Title: TRAES_3BF021900080CFD_c1, Uncharacterized protein in Triticum aestivum

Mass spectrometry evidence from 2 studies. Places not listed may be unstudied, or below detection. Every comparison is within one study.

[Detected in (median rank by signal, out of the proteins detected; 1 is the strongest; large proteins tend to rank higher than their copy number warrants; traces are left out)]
leaf | rank 1700 of 4100 (1 study)
sourdough bread (microbial community with Triticum aestivum) | rank 1200 of 1800 (1 study)

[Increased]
drought (20% PEG-6000, 8 days) vs control — leaves of hydroponically grown wheat seedlings (cultivar Leningradskaya 6) — 1.5x (n=3)